## Rhodotorula toruloides RHTO_07106, Acetyl-CoA hydrolase

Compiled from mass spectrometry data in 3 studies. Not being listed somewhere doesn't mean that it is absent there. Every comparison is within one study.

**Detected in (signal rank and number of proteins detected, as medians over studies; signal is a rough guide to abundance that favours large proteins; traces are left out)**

cultured cells	rank 1100 of 2800 (3 studies, 260 to 1300)

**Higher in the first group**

Rhodotorula toruloides cells grown on xylose in batch bioreactors | 120 h stationary phase vs 48 h exponential phase | 2.8-fold (n=3)
Rhodotorula toruloides cells grown on xylose in batch bioreactors | 168 h late stationary phase vs 48 h exponential phase | 2.3-fold (n=3)

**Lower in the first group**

Rhodotorula toruloides CBS 14 cells grown in batch bioreactor cultures under nitrogen limitation | xylose vs glucose as sole carbon source | 1.7-fold (n=3)